Os04g0459000, Os04g0459000 protein in Oryza sativa

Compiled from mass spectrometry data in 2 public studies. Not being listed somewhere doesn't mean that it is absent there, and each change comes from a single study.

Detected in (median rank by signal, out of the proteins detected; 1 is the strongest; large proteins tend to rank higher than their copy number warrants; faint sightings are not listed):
leaf [no. 3900 of 7800 (1 study)]

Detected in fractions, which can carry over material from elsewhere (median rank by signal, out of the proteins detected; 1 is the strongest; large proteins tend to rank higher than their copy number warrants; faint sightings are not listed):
leaf sheath, plasma membrane [no. 25 of 1900 (1 study)]

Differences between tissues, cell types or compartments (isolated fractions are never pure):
seed vs leaf — Oryza sativa — 1.9-fold lower (n=3)